## Large ribosomal subunit protein P2 (A0A480N6A0) in Sus scrofa

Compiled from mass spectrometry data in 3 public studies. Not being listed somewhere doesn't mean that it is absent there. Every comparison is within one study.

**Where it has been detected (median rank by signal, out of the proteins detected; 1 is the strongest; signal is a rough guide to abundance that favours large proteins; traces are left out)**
- vocal fold — no. 420 of 1600 (1 study)
- heart — no. 500 of 1400 (1 study)
- small intestine submucosa — no. 800 of 1300 (1 study)
- pituitary gland — no. 3000 of 6400 (1 study)